Title: Glycine max LOC100784112, Malic enzyme

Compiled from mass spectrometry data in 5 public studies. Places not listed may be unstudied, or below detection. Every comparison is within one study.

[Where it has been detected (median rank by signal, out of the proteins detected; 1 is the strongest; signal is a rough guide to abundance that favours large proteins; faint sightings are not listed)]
* root [#210 of 5500 (1 study)]
* leaf [#670 of 4500 (2 studies, 220 to 1100)]
* radicle [#1100 of 3100 (1 study)]
* alternative protein food [#1400 of 4300 (1 study)]

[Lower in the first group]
* radicles of germinating soybean seeds; 50 mM CaCl2 vs water: 3.1-fold (n=3)